## ANKRD1 Ankyrin repeat domain-containing protein 1 in Sus scrofa

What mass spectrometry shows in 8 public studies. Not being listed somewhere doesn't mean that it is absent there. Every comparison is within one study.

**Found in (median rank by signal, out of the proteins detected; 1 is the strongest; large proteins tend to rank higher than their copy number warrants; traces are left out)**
- right atrium | rank 740 of 5200 (1 study)
- left ventricle | rank 740 of 5000 (1 study)
- heart | rank 580 of 2400 (1 study)
- left atrium | rank 950 of 5200 (1 study)
- heart left ventricle | rank 650 of 2400 (2 studies, 550 to 750)
- skeletal muscle | rank 1000 of 2100 (1 study)
- right ventricle | rank 1900 of 5000 (1 study)
- longissimus dorsi muscle | rank 2400 of 5100 (1 study)

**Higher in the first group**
- DMD exon 52 deletion vs wild type, younger than 1 week, in skeletal muscle of domestic pigs: quantified only in DMD <1 week (n=4)
- Duchenne muscular dystrophy model (DMD exon 52 deletion) vs wild type, in skeletal muscle (tibialis cranialis) of 3.5-month-old pigs: quantified only in DMD (n=3)

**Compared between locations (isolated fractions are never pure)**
- right atrium vs right ventricle, in heart tissue biopsies of pigs: 5.3x higher (n=3)